## Flavobacterium johnsoniae Fjoh_2117 Alkyl hydroperoxide reductase/ Thiol specific antioxidant/ Mal allergen [A5FI28]

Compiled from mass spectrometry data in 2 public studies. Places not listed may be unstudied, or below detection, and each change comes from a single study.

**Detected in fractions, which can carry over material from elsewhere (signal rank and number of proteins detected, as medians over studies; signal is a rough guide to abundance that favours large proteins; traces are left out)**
cultured cells, membranes [no. 66 of 1600 (1 study)]
cultured cells, culture medium [no. 180 of 1200 (1 study)]
cultured cells, soluble fraction [no. 300 of 2400 (1 study)]